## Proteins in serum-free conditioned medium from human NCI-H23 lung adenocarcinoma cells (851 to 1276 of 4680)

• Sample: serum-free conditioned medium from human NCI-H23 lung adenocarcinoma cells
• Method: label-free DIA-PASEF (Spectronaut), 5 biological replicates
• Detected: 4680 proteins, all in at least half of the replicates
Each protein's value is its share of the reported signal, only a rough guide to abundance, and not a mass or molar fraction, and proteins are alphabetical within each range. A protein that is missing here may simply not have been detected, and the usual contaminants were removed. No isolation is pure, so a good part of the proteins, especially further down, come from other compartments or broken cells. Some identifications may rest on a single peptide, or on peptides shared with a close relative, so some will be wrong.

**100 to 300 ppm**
AAMP (Angio-associated migratory cell protein); AARS1 (Alanine--tRNA ligase, cytoplasmic); ABCE1 (ATP-binding cassette sub-family E member 1); ABHD14B (Putative protein-lysine deacylase ABHD14B); ABI1 (Abl interactor 1); ACAA2 (3-ketoacyl-CoA thiolase, mitochondrial); ACAT1 (Acetyl-CoA acetyltransferase, mitochondrial); ACAT2 (Acetyl-CoA acetyltransferase, cytosolic); ACOT1 (Acyl-coenzyme A thioesterase 1); ACOT13 (Acyl-coenzyme A thioesterase 13); ACP7 (Acid phosphatase type 7); ACTA2/ACTG2 (Actin, aortic smooth muscle); ACTL6A (Actin-like protein 6A); ACTR1A (Alpha-centractin); ADAM17 (Disintegrin and metalloproteinase domain-containing protein 17); ADAM9 (Disintegrin and metalloproteinase domain-containing protein 9); ADI1 (Acireductone dioxygenase); ADPRS (ADP-ribosylhydrolase ARH3); ADRM1 (Proteasomal ubiquitin receptor ADRM1); ADSS2 (Adenylosuccinate synthetase isozyme 2); AGFG1 (Arf-GAP domain and FG repeat-containing protein 1); AIMP1 (Aminoacyl tRNA synthase complex-interacting multifunctional protein 1).
AIMP2 (Aminoacyl tRNA synthase complex-interacting multifunctional protein 2); AKR1B15 (Aldo-keto reductase family 1 member B15); AKR7A2 (Aflatoxin B1 aldehyde reductase member 2); ALCAM (CD166 antigen); ALDH9A1 (4-trimethylaminobutyraldehyde dehydrogenase); AMPD2 (AMP deaminase 2); ANG (Angiogenin); ANGPTL4 (Angiopoietin-related protein 4); AP1B1 (AP-1 complex subunit beta-1); AP2B1 (AP-2 complex subunit beta); ARCN1 (Coatomer subunit delta); ARF5 (ADP-ribosylation factor 5); ARPC1A (Actin-related protein 2/3 complex subunit 1A); ARPP19 (cAMP-regulated phosphoprotein 19); ATOX1 (Copper transport protein ATOX1); ATP6AP2 (Renin receptor); ATP6V1B2 (V-type proton ATPase subunit B, brain isoform); ATRN (Attractin); ATXN10 (Ataxin-10); B4GAT1 (Beta-1,4-glucuronyltransferase 1); BAZ1A (Bromodomain adjacent to zinc finger domain protein 1A); BCCIP (BRCA2 and CDKN1A-interacting protein).
BLVRA (Biliverdin reductase A); BLVRB (Flavin reductase (NADPH)); BROX (BRO1 domain-containing protein BROX); BTF3 (Transcription factor BTF3); BZW1 (eIF5-mimic protein 2); C11orf54 (Ester hydrolase C11orf54); C1S (Complement C1s subcomponent); C2orf69 (Mitochondrial protein C2orf69); CAD (Multifunctional protein CAD); CANX (Calnexin); CAPRIN1 (Caprin-1); CAPZA2 (F-actin-capping protein subunit alpha-2); CARHSP1 (Calcium-regulated heat-stable protein 1); CAVIN1 (Caveolae-associated protein 1); CBR3 (Carbonyl reductase [NADPH] 3); CBS (Cystathionine beta-synthase); CBX1 (Chromobox protein homolog 1); CCDC12 (Coiled-coil domain-containing protein 12); CCDC124 (Coiled-coil domain-containing protein 124); CD109 (CD109 antigen); CD2AP (CD2-associated protein); CD55 (Complement decay-accelerating factor).
CDH11 (Cadherin-11); CDK1 (Cyclin-dependent kinase 1); CDK2 (Cyclin-dependent kinase 2); CFAP20 (Cilia- and flagella-associated protein 20); CHCHD2 (Coiled-coil-helix-coiled-coil-helix domain-containing protein 2); CHLSN (Protein cholesin); CIAO1 (Probable cytosolic iron-sulfur protein assembly protein CIAO1); CKMT1A (Creatine kinase U-type, mitochondrial); CLNS1A (Methylosome subunit pICln); CLPP (ATP-dependent Clp protease proteolytic subunit, mitochondrial); CLSTN3 (Calsyntenin-3); CLTB (Clathrin light chain B); CLUH (Clustered mitochondria protein homolog); CMPK1 (UMP-CMP kinase); COL12A1 (Collagen alpha-1(XII) chain); COL3A1 (Collagen alpha-1(III) chain); COMMD6 (COMM domain-containing protein 6); COPB1 (Coatomer subunit beta); COPS2 (COP9 signalosome complex subunit 2); COPS4 (COP9 signalosome complex subunit 4); COPS8 (COP9 signalosome complex subunit 8); COX5B (Cytochrome c oxidase subunit 5B, mitochondrial).
COX6B1 (Cytochrome c oxidase subunit 6B1); CPE (Carboxypeptidase E); CPPED1 (Serine/threonine-protein phosphatase CPPED1); CPSF6 (Cleavage and polyadenylation specificity factor subunit 6); CR1L (Complement component receptor 1-like protein); CRABP2 (Cellular retinoic acid-binding protein 2); CTH (Cystathionine gamma-lyase); CTSC (Dipeptidyl peptidase 1); CUL1 (Cullin-1); CUTA (Protein CutA); CUTC (Copper homeostasis protein cutC homolog); CXADR (Coxsackievirus and adenovirus receptor); CZIB (CXXC motif containing zinc binding protein); DAZAP1 (DAZ-associated protein 1); DCPS (m7GpppX diphosphatase); DCTN2 (Dynactin subunit 2); DCTN3 (Dynactin subunit 3); DDAH1 (N(G),N(G)-dimethylarginine dimethylaminohydrolase 1); DDR1 (Epithelial discoidin domain-containing receptor 1); DDX17 (Probable ATP-dependent RNA helicase DDX17); DDX21 (Nucleolar RNA helicase 2); DDX42 (ATP-dependent RNA helicase DDX42).
DDX46 (Probable ATP-dependent RNA helicase DDX46); DHX16 (Pre-mRNA-splicing factor ATP-dependent RNA helicase DHX16); DNM1L (Dynamin-1-like protein); DNPH1 (5-hydroxymethyl-dUMP N-hydrolase); DR1 (Protein Dr1); DTYMK (Thymidylate kinase); DYNC1H1 (Cytoplasmic dynein 1 heavy chain 1); EBNA1BP2 (Probable rRNA-processing protein EBP2); ECHS1 (Enoyl-CoA hydratase, mitochondrial); ECI1 (Enoyl-CoA delta isomerase 1, mitochondrial); EFTUD2 (116 kDa U5 small nuclear ribonucleoprotein component); EIF2B1 (Translation initiation factor eIF2B subunit alpha); EIF2S2 (Eukaryotic translation initiation factor 2 subunit 2); EIF3D (Eukaryotic translation initiation factor 3 subunit D); EIF3E (Eukaryotic translation initiation factor 3 subunit E); EIF3K (Eukaryotic translation initiation factor 3 subunit K); EIF4G1 (Eukaryotic translation initiation factor 4 gamma 1); EIF4G2 (Eukaryotic translation initiation factor 4 gamma 2); ENAH (Protein enabled homolog); ENOPH1 (Enolase-phosphatase E1); EPRS1 (Bifunctional glutamate/proline--tRNA ligase); ERAP1 (Endoplasmic reticulum aminopeptidase 1).
ERI3 (ERI1 exoribonuclease 3); ERO1A (ERO1-like protein alpha); ERP44 (Endoplasmic reticulum resident protein 44); F10 (Coagulation factor X); F11R (Junctional adhesion molecule A); FAM50A (Protein FAM50A); FAT2 (Protocadherin Fat 2); FAU (Ubiquitin-like FUBI-ribosomal protein eS30 fusion protein); FCGBP (IgGFc-binding protein); FH (Fumarate hydratase, mitochondrial); FHL2 (Four and a half LIM domains protein 2); FIP1L1 (Pre-mRNA 3'-end-processing factor FIP1); FKBP2 (Peptidyl-prolyl cis-trans isomerase FKBP2); FKBP9P1 (Putative FK506-binding protein 9-like protein); FSTL1 (Follistatin-related protein 1); FSTL5 (Follistatin-related protein 5); FTL (Ferritin light chain); FUCA2 (Plasma alpha-L-fucosidase); FXR2 (RNA-binding protein FXR2); G3BP1 (Ras GTPase-activating protein-binding protein 1); GAA (Lysosomal alpha-glucosidase); GABARAPL2 (Gamma-aminobutyric acid receptor-associated protein-like 2).
GALM (Galactose mutarotase); GALNT2 (Polypeptide N-acetylgalactosaminyltransferase 2); GFPT1 (Glutamine--fructose-6-phosphate aminotransferase [isomerizing] 1); GFPT2 (Glutamine--fructose-6-phosphate aminotransferase [isomerizing] 2); GNAI2 (Guanine nucleotide-binding protein G(i) subunit alpha-2); GNAS (Guanine nucleotide-binding protein G(s) subunit alpha isoforms short); GNG12 (Guanine nucleotide-binding protein G(I)/G(S)/G(O) subunit gamma-12); GYG1 (Glycogenin-1); H1-2 (Histone H1.2); HACL1 (2-hydroxyacyl-CoA lyase 1); HAT1 (Histone acetyltransferase type B catalytic subunit); HCFC1 (Host cell factor 1); HDLBP (Vigilin); HEBP1 (Heme-binding protein 1); HEXIM1 (Protein HEXIM1); HGS (Hepatocyte growth factor-regulated tyrosine kinase substrate); HIBCH (3-hydroxyisobutyryl-CoA hydrolase, mitochondrial); HINT2 (Adenosine 5'-monophosphoramidase HINT2); HLA-B (HLA class I histocompatibility antigen, B alpha chain); HMGB2 (High mobility group protein B2); HMGN4 (High mobility group nucleosome-binding domain-containing protein 4); HNRNPAB (Heterogeneous nuclear ribonucleoprotein A/B).
HNRNPH1 (Heterogeneous nuclear ribonucleoprotein H); HNRNPM (Heterogeneous nuclear ribonucleoprotein M); HNRNPR (Heterogeneous nuclear ribonucleoprotein R); HSD17B11 (Estradiol 17-beta-dehydrogenase 11); HSPA13 (Heat shock 70 kDa protein 13); HSPA4L (Heat shock 70 kDa protein 4L); HSPBP1 (Hsp70-binding protein 1); HSPG2 (Basement membrane-specific heparan sulfate proteoglycan core protein); HTATSF1 (17S U2 SnRNP complex component HTATSF1); HYPK (Huntingtin-interacting protein K); ICOSLG (ICOS ligand); IFI30 (Gamma-interferon-inducible lysosomal thiol reductase); IGF2BP1 (Insulin-like growth factor 2 mRNA-binding protein 1); IGSF8 (Immunoglobulin superfamily member 8); IL1RAPL1 (Interleukin-1 receptor accessory protein-like 1); IMPDH1 (Inosine-5'-monophosphate dehydrogenase 1); IMPDH2 (Inosine-5'-monophosphate dehydrogenase 2); IRF2BPL (Probable E3 ubiquitin-protein ligase IRF2BPL); ISOC1 (Isochorismatase domain-containing protein 1); IST1 (IST1 homolog); ITGA5 (Integrin alpha-5); KPNA4 (Importin subunit alpha-3).
KPNA6 (Importin subunit alpha-7); LAMA1 (Laminin subunit alpha-1); LAMA5 (Laminin subunit alpha-5); LAMP1 (Lysosome-associated membrane glycoprotein 1); LAP3 (Cytosol aminopeptidase); LARP1 (La-related protein 1); LRPPRC (Leucine-rich PPR motif-containing protein, mitochondrial); LRRC47 (Leucine-rich repeat-containing protein 47); LSM12 (Protein LSM12); LSM4 (U6 snRNA-associated Sm-like protein LSm4); LTBP3 (Latent-transforming growth factor beta-binding protein 3); LYPLA2 (Acyl-protein thioesterase 2); LZTFL1 (Leucine zipper transcription factor-like protein 1); MANF (Mesencephalic astrocyte-derived neurotrophic factor); MAP1B (Microtubule-associated protein 1B); MATR3 (Matrin-3); MBTPS1 (Membrane-bound transcription factor site-1 protease); MCM3 (DNA replication licensing factor MCM3); MCM4 (DNA replication licensing factor MCM4); MCM5 (DNA replication licensing factor MCM5); MCM7 (DNA replication licensing factor MCM7); MCRIP1 (Mapk-regulated corepressor-interacting protein 1).
ME1 (NADP-dependent malic enzyme); MEMO1 (Protein MEMO1); MET (Hepatocyte growth factor receptor); MICA (MHC class I polypeptide-related sequence A); MIEN1 (Migration and invasion enhancer 1); MOB4 (MOB-like protein phocein); MRPL46 (Large ribosomal subunit protein mL46); MRTO4 (mRNA turnover protein 4 homolog); MVP (Major vault protein); MYCBP (c-Myc-binding protein); NAA10 (N-alpha-acetyltransferase 10); NAA15 (N-alpha-acetyltransferase 15, NatA auxiliary subunit); NAA25 (N-alpha-acetyltransferase 25, NatB auxiliary subunit); NAE1 (NEDD8-activating enzyme E1 regulatory subunit); NAGA (Alpha-N-acetylgalactosaminidase); NAMPT (Nicotinamide phosphoribosyltransferase); NANS (N-acetylneuraminate-9-phosphate synthase); NAP1L4 (Nucleosome assembly protein 1-like 4); NAPA (Alpha-soluble NSF attachment protein); NBL1 (Neuroblastoma suppressor of tumorigenicity 1); NECAP1 (Adaptin ear-binding coat-associated protein 1); NENF (Neudesin).
NEU1 (Sialidase-1); NIT1 (Deaminated glutathione amidase); NMT1 (Glycylpeptide N-tetradecanoyltransferase 1); NOTCH2 (Neurogenic locus notch homolog protein 2); NUCB2 (Nucleobindin-2); NUDCD2 (NudC domain-containing protein 2); NUDT3 (Diphosphoinositol polyphosphate phosphohydrolase 1); NUDT4B (Diphosphoinositol polyphosphate phosphohydrolase NUDT4B); NUP93 (Nuclear pore complex protein Nup93); OCIAD1 (OCIA domain-containing protein 1); OGFR (Opioid growth factor receptor); PABPC4 (Polyadenylate-binding protein 4); PAFAH1B3 (Platelet-activating factor acetylhydrolase IB subunit alpha1); PAIP1 (Polyadenylate-binding protein-interacting protein 1); PAK2 (Serine/threonine-protein kinase PAK 2); PAPSS1 (Bifunctional 3'-phosphoadenosine 5'-phosphosulfate synthase 1); PCBP2 (Poly(rC)-binding protein 2); PCDH7 (Protocadherin-7); PCK2 (Phosphoenolpyruvate carboxykinase [GTP], mitochondrial); PCOLCE2 (Procollagen C-endopeptidase enhancer 2); PDLIM1 (PDZ and LIM domain protein 1); PDLIM5 (PDZ and LIM domain protein 5).
PFDN6 (Prefoldin subunit 6); PFKM (ATP-dependent 6-phosphofructokinase, muscle type); PGK2 (Phosphoglycerate kinase 2); PHPT1 (14 kDa phosphohistidine phosphatase); PIN1 (Peptidyl-prolyl cis-trans isomerase NIMA-interacting 1); PITPNA (Phosphatidylinositol transfer protein alpha isoform); PLA2G15 (Lysosomal phospholipase A and acyltransferase); PLIN3 (Perilipin-3); PMM2 (Phosphomannomutase 2); PODXL2 (Podocalyxin-like protein 2); POLR1C (DNA-directed RNA polymerases I and III subunit RPAC1); POLR1G (DNA-directed RNA polymerase I subunit RPA34); POTEF (POTE ankyrin domain family member F); PPAT (Amidophosphoribosyltransferase); PPIE (Peptidyl-prolyl cis-trans isomerase E); PPIF (Peptidyl-prolyl cis-trans isomerase F, mitochondrial); PPIH (Peptidyl-prolyl cis-trans isomerase H); PPIL1 (Peptidyl-prolyl cis-trans isomerase-like 1); PPM1B (Protein phosphatase 1B); PPM1G (Protein phosphatase 1G); PPME1 (Protein phosphatase methylesterase 1); PPP1CB (Serine/threonine-protein phosphatase PP1-beta catalytic subunit).
PPP2R2A (Serine/threonine-protein phosphatase 2A 55 kDa regulatory subunit B alpha isoform); PPP2R5C (Serine/threonine-protein phosphatase 2A 56 kDa regulatory subunit gamma isoform); PPP5C (Serine/threonine-protein phosphatase 5); PRC1 (Protein regulator of cytokinesis 1); PRDX2 (Peroxiredoxin-2); PREP (Prolyl endopeptidase); PREPL (Prolyl endopeptidase-like); PRKACA (cAMP-dependent protein kinase catalytic subunit alpha); PRKDC (DNA-dependent protein kinase catalytic subunit); PRPS2 (Ribose-phosphate pyrophosphokinase 2); PSMB8 (Proteasome subunit beta type-8); PSMC2 (26S proteasome regulatory subunit 7); PSMC4 (26S proteasome regulatory subunit 6B); PSMC5 (26S proteasome regulatory subunit 8); PSMD1 (26S proteasome non-ATPase regulatory subunit 1); PSMD11 (26S proteasome non-ATPase regulatory subunit 11); PSMD14 (26S proteasome non-ATPase regulatory subunit 14); PSMD4 (26S proteasome non-ATPase regulatory subunit 4); PSMD7 (26S proteasome non-ATPase regulatory subunit 7); PSMD8 (26S proteasome non-ATPase regulatory subunit 8); PSMF1 (Proteasome inhibitor PI31 subunit); PSPH (Phosphoserine phosphatase).
PTER (N-acetyltaurine hydrolase); PTGR1 (Prostaglandin reductase 1); PUS7 (Pseudouridylate synthase 7 homolog); PWP1 (Periodic tryptophan protein 1 homolog); PXDN (Peroxidasin homolog); PYGB (Glycogen phosphorylase, brain form); QARS1 (Glutamine--tRNA ligase); QDPR (Dihydropteridine reductase); QNG1 (Queuosine 5'-phosphate N-glycosylase/hydrolase); QTRT1 (Queuine tRNA-ribosyltransferase catalytic subunit 1); RAB1B (Ras-related protein Rab-1B); RAB6A (Ras-related protein Rab-6A); RAP2B (Ras-related protein Rap-2b); RBBP7 (Histone-binding protein RBBP7); RBX1 (E3 ubiquitin-protein ligase RBX1); RCC1 (Regulator of chromosome condensation); RPA1 (Replication protein A 70 kDa DNA-binding subunit); RPA2 (Replication protein A 32 kDa subunit); RPL10 (Large ribosomal subunit protein uL16); RPL14 (Large ribosomal subunit protein eL14); RPL15 (Large ribosomal subunit protein eL15); RPL18 (Large ribosomal subunit protein eL18).
RPL19 (Large ribosomal subunit protein eL19); RPL21 (Large ribosomal subunit protein eL21); RPL26 (Large ribosomal subunit protein uL24); RPL27 (Large ribosomal subunit protein eL27); RPL30 (Large ribosomal subunit protein eL30); RPL31 (Large ribosomal subunit protein eL31); RPL36 (Large ribosomal subunit protein eL36); RPL7L1 (Ribosomal protein uL30-like); RPL8 (Large ribosomal subunit protein uL2); RPS11 (Small ribosomal subunit protein uS17); RPS12 (Small ribosomal subunit protein eS12); RPS13 (Small ribosomal subunit protein uS15); RPS26 (Small ribosomal subunit protein eS26); RPS27L (Ribosomal protein eS27-like); RRAS (Ras-related protein R-Ras); RRP9 (U3 small nucleolar RNA-interacting protein 2); RSL1D1 (Ribosomal L1 domain-containing protein 1); RSU1 (Ras suppressor protein 1); RTBDN (Retbindin); RTCB (RNA-splicing ligase RtcB homolog); SAE1 (SUMO-activating enzyme subunit 1); SAFB2 (Scaffold attachment factor B2).
SCAF4 (SR-related and CTD-associated factor 4); SCRN1 (Secernin-1); SEC23A (Protein transport protein Sec23A); SEC24C (Protein transport protein Sec24C); SEMA3A (Semaphorin-3A); SEMA6B (Semaphorin-6B); SERPINB8 (Serpin B8); SERPINE2 (Glia-derived nexin); SEZ6L2 (Seizure 6-like protein 2); SF3A1 (Splicing factor 3A subunit 1); SF3B1 (Splicing factor 3B subunit 1); SKIC8 (Superkiller complex protein 8); SMARCC1 (SWI/SNF complex subunit SMARCC1); SMARCC2 (SWI/SNF complex subunit SMARCC2); SMNDC1 (Survival of motor neuron-related-splicing factor 30); SNRNP200 (U5 small nuclear ribonucleoprotein 200 kDa helicase); SNRPA (U1 small nuclear ribonucleoprotein A); SNRPF (Small nuclear ribonucleoprotein F); SNRPGP15/SNRPG (Putative small nuclear ribonucleoprotein G-like protein 15); SPAG7 (Sperm-associated antigen 7); SPAG9 (C-Jun-amino-terminal kinase-interacting protein 4); SPR (Sepiapterin reductase).
SRM (Spermidine synthase); SRP14 (Signal recognition particle 14 kDa protein); SRP9 (Signal recognition particle 9 kDa protein); SRSF7 (Serine/arginine-rich splicing factor 7); SRSF9 (Serine/arginine-rich splicing factor 9); STC2 (Stanniocalcin-2); STRN (Striatin); STX7 (Syntaxin-7); SUPT16H (FACT complex subunit SPT16); SWAP70 (Switch-associated protein 70); SYNGR2 (Synaptogyrin-2); TATDN1 (Deoxyribonuclease TATDN1); TCOF1 (Treacle protein); THBS3 (Thrombospondin-3); THOP1 (Thimet oligopeptidase); THRAP3 (Thyroid hormone receptor-associated protein 3); TIAL1 (Nucleolysin TIAR); TIMM8A (Mitochondrial import inner membrane translocase subunit Tim8 A); TK1 (Thymidine kinase, cytosolic); TMOD3 (Tropomodulin-3); TNFRSF11B (Tumor necrosis factor receptor superfamily member 11B); TNFRSF1A (Tumor necrosis factor receptor superfamily member 1A).
TNFRSF21 (Tumor necrosis factor receptor superfamily member 21); TNPO1 (Transportin-1); TOP2A (DNA topoisomerase 2-alpha); TPD52 (Tumor protein D52); TPM1 (Tropomyosin alpha-1 chain); TPX2 (Targeting protein for Xklp2); TRAPPC3 (Trafficking protein particle complex subunit 3); TRIOBP (TRIO and F-actin-binding protein); TSHR (Thyrotropin receptor); TTC1 (Tetratricopeptide repeat protein 1); TUFM (Elongation factor Tu, mitochondrial); U2AF1 (Splicing factor U2AF 35 kDa subunit); UBA2 (SUMO-activating enzyme subunit 2); UBE2D2 (Ubiquitin-conjugating enzyme E2 D2); UBE2H (Ubiquitin-conjugating enzyme E2 H); UBE2S (Ubiquitin-conjugating enzyme E2 S); UFC1 (Ubiquitin-fold modifier-conjugating enzyme 1); UFD1 (Ubiquitin recognition factor in ER-associated degradation protein 1); UROD (Uroporphyrinogen decarboxylase); VAPA (Vesicle-associated membrane protein-associated protein A); VPS25 (Vacuolar protein-sorting-associated protein 25); VPS26A (Vacuolar protein sorting-associated protein 26A).
VPS35 (Vacuolar protein sorting-associated protein 35); WBP11 (WW domain-binding protein 11); WRAP53 (Telomerase Cajal body protein 1); XPNPEP1 (Xaa-Pro aminopeptidase 1); XPO1 (Exportin-1); XPOT (Exportin-T); ZFYVE19 (Abscission/NoCut checkpoint regulator); ZNF428 (Zinc finger protein 428).